# Prenylcysteine oxidase 1-like (Pcyox1l) in Mus musculus [Q8C7K6]

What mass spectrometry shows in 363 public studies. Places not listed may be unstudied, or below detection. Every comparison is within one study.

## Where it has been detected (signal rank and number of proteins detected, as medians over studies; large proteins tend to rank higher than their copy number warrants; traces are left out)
  intestinal crypt (Paneth cell-enriched) | rank 240 of 1000 (1 study)
  cortical cultures (Mus musculus with Human alphaherpesvirus 1) | rank 640 of 4100 (1 study)
  dorsal root ganglion | rank 1100 of 7900 (3 studies, 870 to 1500)
  Y1 cells | rank 760 of 3400 (1 study)
  C2C12 cells | rank 1100 of 7200 (1 study)
  blood myeloid cells | rank 1100 of 6000 (1 study)
  hippocampal neurons | rank 1200 of 7300 (2 studies, 1100 to 1200)
  cortical cultures | rank 980 of 4200 (1 study)
  primary neurons | rank 1400 of 9200 (1 study)
  Purkinje cells | rank 780 of 2600 (1 study)
  superior mesenteric artery | rank 810 of 2400 (1 study)
  Paneth cells (Mus musculus with Salmonella enterica) | rank 1100 of 4600 (1 study)
  hematopoietic progenitor cells | rank 1400 of 6600 (1 study)
  Paneth cells | rank 1200 of 4600 (1 study)
  cardiac outflow tract | rank 1500 of 6200 (1 study)
  mixed forebrain culture | rank 1100 of 3300 (1 study)
  Hoxb8-derived neutrophils | rank 1200 of 3900 (1 study)
  iKras PDAC cells | rank 1400 of 5100 (1 study)
  neural stem cells | rank 1600 of 6500 (2 studies, 1500 to 1600)
  thoracic aorta | rank 1700 of 7900 (1 study)
  aortic root | rank 970 of 2400 (1 study)
  Hoxb8 progenitor cells | rank 1400 of 4800 (1 study)
  intestinal smooth muscle | rank 620 of 960 (1 study)
  forebrain excitatory neurons | rank 1400 of 4700 (1 study)
  lymph node fibroblastic reticular cells | rank 1100 of 2800 (1 study)
  Neuro-2a cells | rank 1700 of 6900 (3 studies, 980 to 2400)
  hepatoma cells | rank 1900 of 8600 (1 study)
  podocytes | rank 1800 of 7400 (1 study)
  nucleus accumbens | rank 1600 of 5400 (1 study)
  cerebellum | rank 1700 of 5700 (6 studies, 1000 to 1900)
  leukemia stem cells | rank 1700 of 6100 (2 studies, 1400 to 2000)
  embryonic cerebral cortex | rank 1800 of 6200 (2 studies, 1200 to 2300)
  spinal cord stem cell cultures | rank 1600 of 4900 (1 study)
  Ba/F3 cells | rank 1600 of 4900 (3 studies, 1600 to 2500)
  inhibitory forebrain neurons | rank 1500 of 3800 (1 study)
  AML cells | rank 1800 of 5600 (1 study)
  bone marrow monocytes | rank 1500 of 4100 (1 study)
  BV-2 cells | rank 2200 of 8100 (1 study)
  blood plasma | rank 1200 of 2400 (1 study)
  sperm | rank 1600 of 4200 (1 study)
  B16-F10 cells | rank 2200 of 7400 (1 study)
  pancreatic islets | rank 2100 of 7200 (4 studies, 1800 to 2300)
  sciatic nerve | rank 2000 of 6400 (5 studies, 1400 to 2500)
  cortex | rank 1600 of 4200 (3 studies, 1500 to 2000)
  neuroblastoma tumor | rank 2400 of 8200 (2 studies, 1400 to 3300)
  intestinal organoids | rank 1900 of 5300 (2 studies, 1600 to 2200)
  primary myoblasts | rank 1900 of 5000 (2 studies)
  Hepa 1-6 cells | rank 2100 of 6100 (2 studies, 1700 to 2600)
  spinal cord neural stem cells | rank 2000 of 5400 (1 study)
  brain | rank 2100 of 5800 (35 studies, middle half 1800 to 2700)
  fibroblasts | rank 2500 of 7900 (1 study)
  spinal cord macrophages | rank 2600 of 8400 (1 study)
  AML12 cells | rank 2200 of 5800 (2 studies, 2000 to 2300)
  lung tumor | rank 1900 of 4400 (1 study)
  NCU10K cells | rank 1700 of 3600 (1 study)
  intestinal epithelial cells | rank 2500 of 7300 (1 study)
  thalamus | rank 2700 of 8800 (1 study)
  brainstem | rank 2000 of 5000 (2 studies, 1600 to 2500)
  lineage-negative bone marrow cells | rank 1900 of 4000 (1 study)
  prefrontal cortex | rank 2200 of 5600 (4 studies, 1700 to 3300)
  spermatogonia | rank 2000 of 4600 (1 study)
  mIMCD3 cells | rank 2200 of 5400 (1 study)
  spinal cord | rank 1800 of 3500 (3 studies, 1700 to 3000)
  C2C12 myotubes | rank 2200 of 5400 (2 studies, 2100 to 2300)
  cortico-hippocampal neurons | rank 1900 of 3800 (1 study)
  brain endothelial cells | rank 2100 of 4900 (4 studies, 1300 to 2600)
  anterior presomitic mesoderm | rank 2600 of 7500 (1 study)
  full-grown oocytes | rank 2000 of 4200 (1 study)
  neural retina | rank 2400 of 6200 (2 studies, 1800 to 3000)
  cerebrospinal fluid | rank 1400 of 1900 (1 study)
  lung fibroblasts | rank 2600 of 7100 (1 study)
  immortalized macrophages | rank 2200 of 4900 (1 study)
  pancreas | rank 2700 of 7400 (2 studies, 2600 to 2800)
  hypothalamus | rank 2600 of 6700 (4 studies, 2300 to 2700)
  somites | rank 2700 of 7500 (1 study)
  BMA3.1A7 cells | rank 2300 of 5500 (1 study)
  dentate gyrus granule cell layer | rank 1900 of 3700 (1 study)
  hippocampus | rank 2200 of 4800 (28 studies, middle half 2000 to 2500)
  pancreatic cancer organoids | rank 2300 of 5100 (1 study)
  calvaria | rank 2100 of 4600 (1 study)
  blood progenitor cells | rank 2900 of 8300 (1 study)
  embryonic stem cells | rank 2500 of 6000 (12 studies, middle half 2000 to 3400)
  cerebral cortex | rank 2300 of 5000 (13 studies, middle half 2200 to 2600)
  MIN6 cells | rank 2900 of 8300 (1 study)
  microglia | rank 2500 of 6100 (8 studies, middle half 2100 to 3100)
  LM3 cells | rank 2500 of 5800 (1 study)
  tenocytes | rank 2600 of 6200 (1 study)
  embryo head | rank 2800 of 7400 (1 study)
  embryonic fibroblasts | rank 2700 of 6700 (13 studies, middle half 2000 to 3300)
  Hoxb8-FL cells | rank 1700 of 2600 (1 study)
  corpus callosum | rank 2400 of 5100 (2 studies, 1800 to 2900)
  cultured microglia | rank 2800 of 7000 (1 study)
  cortical neurons | rank 2400 of 5500 (7 studies, 1200 to 3300)
  CD8+ T cells | rank 2800 of 7300 (4 studies, 1300 to 3500)
  frontal cortex | rank 2200 of 4200 (1 study)
  stomach | rank 2900 of 7700 (3 studies, 2600 to 3000)
  bEnd.3 cells | rank 2400 of 5300 (2 studies, 2100 to 2800)
  IMG microglial cells | rank 3000 of 7700 (2 studies, 2800 to 3100)
  retina | rank 2500 of 5400 (6 studies, 1200 to 3600)
  pancreatic cancer cells | rank 2900 of 7100 (1 study)
  lens | rank 1900 of 3100 (2 studies, 1900 to 2000)
  posterior presomitic mesoderm | rank 3000 of 7400 (1 study)
  peritoneal macrophages | rank 2900 of 6800 (1 study)
  lung | rank 3100 of 7400 (8 studies, middle half 2500 to 3700)
  cancer-associated fibroblasts | rank 2600 of 5500 (1 study)
  proximal colon | rank 2800 of 5900 (1 study)
  neocortex | rank 2600 of 5100 (1 study)
  oocytes | rank 2200 of 3600 (3 studies, 1200 to 2500)
  NIH-3T3 cells | rank 2700 of 5500 (2 studies, 2600 to 2900)
  lung neutrophils | rank 2400 of 4200 (1 study)
  blood basophils | rank 2300 of 3700 (1 study)
  aorta | rank 2500 of 4400 (3 studies, 2000 to 2900)
  jejunum | rank 3300 of 7600 (2 studies, 1600 to 4900)
  astrocytes | rank 3100 of 6800 (2 studies, 2800 to 3400)
  bone marrow neutrophils | rank 2400 of 4100 (2 studies, 2300 to 2600)
  KP-1 cells | rank 2300 of 3600 (1 study)
  small cell lung cancer cells | rank 2900 of 5700 (1 study)
  J774A.1 cells | rank 2900 of 5900 (1 study)
  late 2-cell embryo | rank 2800 of 5200 (2 studies, 2700 to 2800)
  fetal liver HSPCs | rank 2400 of 3800 (1 study)
  ileum | rank 3000 of 6100 (1 study)
  mini-oocytes | rank 3000 of 6000 (1 study)
  forebrain | rank 3400 of 7600 (1 study)
  midbrain | rank 2800 of 5100 (1 study)
  visceral adipose tissue | rank 3600 of 8700 (1 study)
  granulosa cells | rank 2200 of 3200 (1 study)
  forearm bone | rank 3100 of 6400 (1 study)
  muscle stem cells | rank 3300 of 6900 (1 study)
  MEF cells | rank 2900 of 5100 (1 study)
  distal colon | rank 3100 of 6000 (1 study)
  colon | rank 3600 of 8200 (4 studies, 2700 to 4000)
  bone marrow | rank 3500 of 7600 (2 studies, 2900 to 4100)
  ML-1 cells | rank 3400 of 7100 (1 study)
  MII oocytes | rank 2900 of 5200 (2 studies, 2700 to 3200)
  preosteoclasts | rank 3000 of 5600 (1 study)
  bone marrow inflammatory monocytes | rank 3300 of 6700 (1 study)
  splenic red pulp macrophages | rank 3300 of 6400 (1 study)
  calvarial osteoblasts | rank 2900 of 4800 (1 study)
  cardiomyocytes | rank 3000 of 5500 (1 study)
  large intestine | rank 3500 of 7300 (1 study)
  head | rank 3200 of 5800 (1 study)
  late 1-cell embryo | rank 3000 of 5200 (2 studies)
  KPK cells | rank 2500 of 3700 (1 study)
  heart left ventricle | rank 3000 of 5100 (1 study)
  striatum | rank 3500 of 6700 (4 studies, 2700 to 4000)
  lung adenocarcinoma cells | rank 3100 of 5500 (1 study)
  induced regulatory T cells | rank 2600 of 3800 (1 study)
  RAW264.7 cells | rank 3100 of 5300 (3 studies, 2800 to 3300)
  embryo | rank 3100 of 5400 (2 studies, 3100 to 3200)
  pelvis | rank 3300 of 6100 (1 study)
  Pfa1 cells | rank 2700 of 4100 (1 study)
  NSC-34 cells | rank 3400 of 6300 (1 study)
  gastric epithelial cells | rank 2900 of 4400 (1 study)
  cultured hippocampal neurons | rank 2900 of 4400 (1 study)
  glomerular endothelial cells | rank 2800 of 4000 (1 study)
  retinal progenitor cells | rank 3000 of 4700 (1 study)
  small intestine epithelium | rank 3100 of 4900 (1 study)
  subcutaneous adipose tissue | rank 4100 of 8700 (1 study)
  bone marrow-derived macrophages | rank 3500 of 6300 (6 studies, 2600 to 4200)
  cortical astrocytes | rank 3600 of 6500 (1 study)
  N9 microglia | rank 3600 of 6300 (1 study)
  colon epithelial cells | rank 3500 of 6200 (2 studies, 2600 to 4500)
  gonadal white adipocytes | rank 4000 of 7600 (1 study)
  immortalized bone marrow-derived macrophages | rank 3300 of 5400 (2 studies, 2800 to 3800)
  pancreatic epithelial cells | rank 3400 of 5400 (1 study)
  T cells | rank 3900 of 7400 (1 study)
  pericytes | rank 3200 of 5000 (1 study)
  gastruloids | rank 3300 of 5000 (1 study)
  kidney | rank 3900 of 7100 (6 studies, 2600 to 6100)
  colon epithelium (Mus musculus with Citrobacter rodentium) | rank 3800 of 6300 (1 study)
  skin fibroblasts | rank 3500 of 5400 (1 study)
  spleen | rank 4300 of 8200 (6 studies, 3700 to 5400)
  Th2 cells | rank 4100 of 7200 (2 studies, 3500 to 4600)
  thymus | rank 4400 of 8000 (1 study)
  MutuDC cells | rank 3900 of 6400 (1 study)
  kidney glomerulus | rank 4600 of 8800 (1 study)
  MH22a cells | rank 4000 of 6300 (1 study)
  femur | rank 4000 of 6200 (1 study)
  γδT17 cells | rank 4000 of 6100 (1 study)
  cytotoxic T cells | rank 4200 of 6800 (3 studies, 4200 to 4500)
  ovary | rank 4300 of 6900 (2 studies, 3300 to 5300)
  gonadal adipose tissue | rank 4200 of 6400 (1 study)
  brown adipose tissue | rank 4700 of 7900 (1 study)
  small intestine | rank 4400 of 6900 (1 study)
  intestine | rank 4800 of 8000 (1 study)
  activated B cells | rank 4800 of 7800 (2 studies, 4700 to 5000)
  glomeruli | rank 5500 of 9700 (1 study)
  hippocampal graft (Homo sapiens with Mus musculus) | rank 5000 of 7600 (1 study)
  liver | rank 5200 of 8100 (2 studies, 3100 to 7300)
  testis | rank 5700 of 8900 (2 studies, 4900 to 6500)

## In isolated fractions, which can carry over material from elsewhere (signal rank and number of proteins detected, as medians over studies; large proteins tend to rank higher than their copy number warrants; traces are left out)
  brain, extracellular vesicles | rank 380 of 2100 (3 studies, 320 to 570)
  embryonic stem cells, cell surface | rank 280 of 1000 (1 study)
  small intestinal epithelial cells, membranes | rank 830 of 6400 (1 study)
  lung, extracellular vesicles | rank 600 of 2600 (1 study)
  C2C12 cells, cytoplasm | rank 1100 of 6900 (1 study)
  iKras PDAC cells, RNA-bound proteins (OOPS interface) | rank 680 of 2600 (1 study)
  bone marrow, membranes | rank 1300 of 8500 (1 study)
  hippocampus, synaptosomes | rank 1400 of 8100 (1 study)
  brain, membranes | rank 1000 of 3900 (3 studies, 650 to 1200)
  cerebral cortex, synaptosomes | rank 1500 of 8100 (1 study)
  embryonic fibroblasts, membranes | rank 1100 of 3700 (1 study)
  brain and spinal cord, myelin | rank 1200 of 4400 (1 study)
  cortical neuron soma, soma | rank 1700 of 5800 (1 study)
  cerebral cortex, cytosol | rank 2300 of 8200 (1 study)
  cerebral cortex, synaptoneurosomes | rank 2400 of 8600 (1 study)

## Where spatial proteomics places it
  endoplasmic reticulum (UniProt gives secreted) | cortical neurons, primary neurons
  endoplasmic reticulum and golgi apparatus (UniProt gives secreted) | E14TG2a cells

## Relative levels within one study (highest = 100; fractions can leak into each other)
  brain 100, kidney 47, liver 35
  intestinal crypt (Paneth cell-enriched) 100, intestinal smooth muscle 28, intestinal villus 13
  microglia 100, BV-2 cells 86, cultured microglia 42
  brain 100, kidney 31, liver 17
  brain 100, stomach 50, lung 44, bone marrow 40, down to subcutaneous white adipose tissue 20
  dorsal root ganglion 100, sciatic nerve 36, dorsal spinal cord 29
  fractions of neural stem cells: nucleus 100, whole 91, cytosol 23
  fractions of 4T1 cells: motile vesicles 100, 2800 g pellet 38, blebbisomes 20, large extracellular vesicles 9, down to small extracellular vesicles 4

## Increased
  obese vs lean mice, ultracentrifugation-isolated AdEVs — adipocyte-derived extracellular vesicles from epididymal white adipose tissue of male C57BL/6J mice, isolated by ultracentrifugation — quantified only in obese UC (n=4)
  anti-CD40 + IL-4 (40 h) vs naive — B cells purified from lymph nodes of adult C57BL/6 mice — 2.5× (n=3)
  anti-IgM + anti-CD40 (40 h) vs naive — B cells purified from lymph nodes of adult C57BL/6 mice — 1.7× (n=3)
  anti-IgM + anti-CD40 + IL-4 (40 h) vs naive — B cells purified from lymph nodes of adult C57BL/6 mice — 3.6× (n=3)
  anti-IgM + IL-4 (40 h) vs naive — B cells purified from lymph nodes of adult C57BL/6 mice — 3.1× (n=3)
  quizartinib (24 h) vs untreated — mouse Ba/F3 cells expressing FLT3-ITD with the insertion in the juxtamembrane domain — 1.7× (n=4)
  17-alpha-estradiol vs control — blood plasma of UM-HET3 mice — 1.8× (n=27)
  CD3/CD28 activation for 24 h vs non-stimulated, empty vector — primary CD4+ T cells from mice transduced with an empty vector — 1.6× (n=4)
  CD3/CD28 activation for 48 h vs non-stimulated, empty vector — primary CD4+ T cells from mice transduced with an empty vector — 2.4× (n=4)
  CD3/CD28 stimulation for 48 h vs not stimulated, Foxk1 knockout — CD8+ T cells from wild-type mice — quantified only in KO 48 h (n=4)
  CRM12 C. rodentium-attached cells (6 dpi) vs uninfected — EpCAM+ colonic epithelial cells sorted from distal colon of C57BL/6 mice — 1.3× (n=3)
  CYLD-deficient vs wild-type, day 3 of reprogramming — mouse embryonic fibroblasts and early iPSC colonies during reprogramming with Yamanaka factors — 1.9× (n=3)
  CYLD-deficient vs wild-type, day 4 of reprogramming — mouse embryonic fibroblasts and early iPSC colonies during reprogramming with Yamanaka factors — 1.8× (n=3)
  epiblast-like stem cells (72 h) vs 2iL ground state — mouse E14Tg2a embryonic stem cells — 1.7× (n=3)
  2iL to serum/LIF for 3 days vs 2iL — mouse E14Tg2a embryonic stem cells — 1.6× (n=3)
  2iL to serum/LIF for 7 days vs 2iL — mouse E14Tg2a embryonic stem cells — 2× (n=3)
  48 h vs 0 h — mouse embryonic stem cell-derived gastruloids — 1.6× (n=3)
  CDAHFD vs regular chow — liver of mice — 2.1× (n=6)
  arachidonic acid-rich ARASCO oil diet vs standard HFFC diet, in Faah S268D knock-in mice — liver of adult mice fed a high-fat, high-fructose, high-cholesterol (HFFC) diet — 2.2× (n=7)
  hepatocyte-specific Atg7 knockout vs control — cytoplasmic fraction of livers from 3-month-old C57BL/6 mice — 9×
  hepatocyte Atg7 knockout with p62 S351A vs control — cytoplasmic fraction of livers from 3-month-old C57BL/6 mice — 7.9×
  IL-4 vs untreated — cultured primary mouse mast cells — 2.4× (n=4)
  IgE and IL-4 vs untreated — cultured primary mouse mast cells — 3.1× (n=4)
  IL-4 and IL-33 vs untreated — cultured primary mouse mast cells — 3.5× (n=4)
  IgE, IL-4 and IL-33 vs untreated — cultured primary mouse mast cells — 5.4× (n=4)
  zygotene vs leptotene spermatocytes — sorted male germ cells from mouse testis — 7.8× (n=3)
  miR-29a LNA antagomir vs scrambled LNA, group S — visual cortex of adult mice — 1.9× (n=4)

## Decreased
  Lonp1 siRNA knockdown (48 h) vs non-targeting siRNA — immortalized mouse embryonic fibroblasts — 1.6× (n=3)
  LPS (24 h) vs untreated, in Kdm5b knockout cells — immortalized adult-derived mouse microglial (IMG) cells — 1.7× (n=3)
  Pam3CSK4 (100 ng/mL, 6 h) vs untreated — immortalized bone-marrow-derived macrophages from mice — 3.8× (n=3)
  LPS (6 h) vs untreated — immortalized mouse macrophages (wild type) — 2.2× (n=3)
  LPS (24 h) vs untreated — immortalized mouse macrophages (wild type) — 2.1× (n=3)
  LPS (6 h) vs untreated, in MARCKS knockout cells — immortalized mouse macrophages with CRISPR MARCKS knockout — 3.1× (n=3)
  LPS (24 h) vs untreated, in MARCKS knockout cells — immortalized mouse macrophages with CRISPR MARCKS knockout — 3.7× (n=3)
  differentiated enterocyte-like state (Wnt inhibition with IWP-2) vs crypt-like state (Wnt stimulation with CHIR99021) — mini-gut organoids grown from mouse Lgr5+ intestinal stem cells in Matrigel — 2.2× (n=3)
  differentiated (Wnt inhibition, IWP-2) vs crypt-like (Wnt stimulation, CHIR99021) — mini-gut organoids grown in Matrigel from mouse Lgr5+ intestinal stem cells — 2.3× (n=3)
  4 weeks vs 1 week of age — kidney of C57BL/6J mice — 2.7× (n=10)
  Slc33a1 knockout with empty vector vs Slc33a1 cDNA add-back — Slc33a1 knockout KPK mouse lung cancer cells — 1.5× (n=3)
  32 °C vs 37 °C, both in 350 mOsm/l medium — quiescent primary lung fibroblasts from mice, grown to confluence in culture — 2× (n=2)
  4F mini-oocytes (day 21) vs in vivo fully grown oocytes — oocyte-like cells (mini-oocytes) induced in culture from mouse embryonic stem cells vs fully grown oocytes collected from ovaries of mice — 2× (n=3)
  8F mini-oocytes (day 21) vs in vivo fully grown oocytes — oocyte-like cells (mini-oocytes) induced in culture from mouse embryonic stem cells vs fully grown oocytes collected from ovaries of mice — 2.2× (n=3)
  spared nerve injury vs sham surgery, 14 days after — sciatic nerve of 4-week-old male mice — 1.6× (n=6)
  young plasma sEV injection vs PBS injection — spleen of 21-month-old male C57BL/6J mice — 1.6× (n=4)
  smooth muscle-specific LRP1 knockout vs wild type — superior mesenteric artery of 14-week-old mice — 2.9× (n=4)

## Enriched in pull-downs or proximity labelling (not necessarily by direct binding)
  astrocyte TurboID endfoot pull-down vs tdTomato control pull-down, both PBS-injected — streptavidin pull-downs of biotinylated proteins from isolated cortical blood vessels of adult mice with astrocyte-specific AAV expression — quantified only in TurboID PBS (n=3)
  TMEM192-3xHA anti-HA LysoIP vs untagged background, cells without human APOE — anti-HA lysosome immunoprecipitates from mouse Neuro-2a neuroblastoma cells — 6.7× (n=3)
  B2 SINE 5' fragment RNA pull-down vs biotin-only pull-down — sciatic nerve axoplasm of mice, pulled down with biotinylated RNA — 3× (n=3)
  B2 SINE 3' fragment RNA pull-down vs biotin-only pull-down — sciatic nerve axoplasm of mice, pulled down with biotinylated RNA — 2.7× (n=3)

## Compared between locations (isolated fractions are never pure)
  MoVes vs small EVs — extracellular vesicles from mouse 4T1 breast cancer cells — 29× higher (n=3)
  MoVes vs large EVs — extracellular vesicles from mouse 4T1 breast cancer cells — 9.4× higher (n=3)
  dorsal spinal cord vs dorsal root ganglia — Mus musculus — 3.4× lower (n=6)
  crypt region (Paneth cell-enriched) vs villi — laser-capture microdissected regions of mouse small intestine — 7.7× higher (n=3)
  crypt region (Paneth cell-enriched) vs smooth muscle — laser-capture microdissected regions of mouse small intestine — 3.2× higher (n=3)
  kidney vs brain — Mus musculus — 2.2× lower (n=2)
  kidney vs brain — Mus musculus — 3.3× lower (n=2)
  Lgr5-high cells vs Lgr5-low cells — Mus musculus — 1.9× higher (n=12)
  liver vs brain — Mus musculus — 2.8× lower (n=2)
  liver vs brain — Mus musculus — 5.9× lower (n=2)
  lung vs kidney — Mus musculus — quantified only in lung (n=3)
  nucleus vs cytosol — mouse neural stem cells — 3.9× higher (n=4)